== vcp – Transitional endoplasmic reticulum ATPase in Danio rerio ==

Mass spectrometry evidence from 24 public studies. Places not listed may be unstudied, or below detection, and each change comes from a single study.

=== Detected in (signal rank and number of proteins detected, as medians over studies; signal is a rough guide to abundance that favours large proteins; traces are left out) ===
* sperm [#9 of 4700 (1 study)]
* testis [#18 of 1100 (1 study)]
* PAC2 cells [#92 of 6400 (1 study)]
* retina [#48 of 1300 (1 study)]
* larva [#73 of 1300 (3 studies, 47 to 120)]
* embryo [#130 of 3800 (3 studies, 40 to 160)]
* brain [#63 of 800 (1 study)]
* atrium [#200 of 5300 (1 study)]
* ventricle [#230 of 5000 (1 study)]
* endothelial cells [#180 of 2000 (1 study)]
* eye [#200 of 1700 (2 studies, 200 to 210)]
* liver [#380 of 5200 (1 study)]
* heart [#230 of 1200 (1 study)]
* larval trunk [#530 of 5700 (1 study)]
* heart atrium [#280 of 830 (1 study)]
* tectum and habenula [#280 of 720 (1 study)]
* gastrointestinal tract [#500 of 1700 (1 study)]
* telencephalon [#340 of 700 (1 study)]
* gut [#310 of 480 (1 study)]

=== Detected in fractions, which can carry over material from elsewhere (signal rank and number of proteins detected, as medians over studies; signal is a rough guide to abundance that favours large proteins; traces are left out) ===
* lens, nucleus [#110 of 1500 (1 study)]
* lens, cortex [#120 of 1600 (1 study)]
* retina photoreceptors, outer segments [#140 of 1000 (1 study)]
* skeletal muscle, mitochondria [#230 of 1100 (1 study)]

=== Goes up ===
* whole eyes of adult zebrafish | bbs1 knockout vs wild type | 1.7× (n=4)